== CELE_F10C1.9 Lamin, Caenorhabditis elegans ==

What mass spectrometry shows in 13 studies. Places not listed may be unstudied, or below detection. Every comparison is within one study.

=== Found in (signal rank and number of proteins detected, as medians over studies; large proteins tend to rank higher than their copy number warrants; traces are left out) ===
intestine | no. 1100 of 2100 (1 study)
whole organism | no. 2500 of 4700 (4 studies, 2300 to 3300)
young adult | no. 2700 of 5200 (2 studies, 2000 to 3300)
whole animal | no. 2800 of 5200 (2 studies, 1900 to 3700)
whole body | no. 3100 of 5100 (3 studies, 2500 to 3600)

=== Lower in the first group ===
day 15 vs day 1 of adulthood, wild type [whole adult C. elegans worms]: 3.3-fold (n=4)
ncl-1 RNAi vs control RNAi at adult day 12 [whole adult Caenorhabditis elegans worms fed E. coli HT115]: 1.5-fold (n=5)

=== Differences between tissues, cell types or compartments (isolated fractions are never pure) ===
gonad vs intestine, single-worm tissue [Caenorhabditis elegans]: 5.8-fold lower (n=6)
gonad vs intestine, tissue pooled from five worms [Caenorhabditis elegans]: 14-fold lower (n=4)